# SNRNP200 – Small nuclear ribonucleoprotein U5 subunit 200, Chlorocebus sabaeus

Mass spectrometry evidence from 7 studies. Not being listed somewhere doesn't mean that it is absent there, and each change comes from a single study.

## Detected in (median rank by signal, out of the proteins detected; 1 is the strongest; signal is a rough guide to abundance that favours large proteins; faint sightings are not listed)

  Vero E6 cells; rank 120 of 5100 (2 studies, 67 to 160)
  Vero E6 cells (Chlorocebus sabaeus with Severe acute respiratory syndrome coronavirus 2); rank 250 of 2900 (6 studies, 110 to 470)
  COS-7 cells; rank 500 of 7900 (1 study)